**At3g51330 – Eukaryotic aspartyl protease family protein in Arabidopsis thaliana [AT3G51330]**

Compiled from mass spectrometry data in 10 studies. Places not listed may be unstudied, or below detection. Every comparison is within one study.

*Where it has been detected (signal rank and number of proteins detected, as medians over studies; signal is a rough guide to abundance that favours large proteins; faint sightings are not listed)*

* root — #2100 of 6600 (3 studies, 1100 to 2400)
* seedling — #3500 of 5900 (2 studies, 2800 to 4100)
* whole plant — #4200 of 7700 (2 studies, 3300 to 5100)

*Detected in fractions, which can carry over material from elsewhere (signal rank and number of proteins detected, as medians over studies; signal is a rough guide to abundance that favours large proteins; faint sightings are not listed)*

* root, plasma membrane — #290 of 4800 (1 study)

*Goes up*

* ciaf1-1 mutant vs wild type Col-0 [leaves of mature rosette of Arabidopsis thaliana]: 1.7x (n=2)
* pNHP1 line vs wild type [leaves of 28-day-old Arabidopsis thaliana plants]: quantified only in pNHP1 (n=3)
* pNHP2 line vs wild type [leaves of 28-day-old Arabidopsis thaliana plants]: quantified only in pNHP2 (n=3)
* carbon starvation vs control with carbon [Arabidopsis thaliana Col-0 plants]: 2.9x (n=4)
* nitrogen starvation vs control with nitrogen [Arabidopsis thaliana Col-0 plants]: 3.4x (n=4)
* carbon starvation vs control with carbon, in atg8 nine-gene mutant [Arabidopsis thaliana plants]: 2.1x (n=4)
* nitrogen starvation vs control with nitrogen, in atg8 nine-gene mutant [Arabidopsis thaliana plants]: 3.2x (n=4)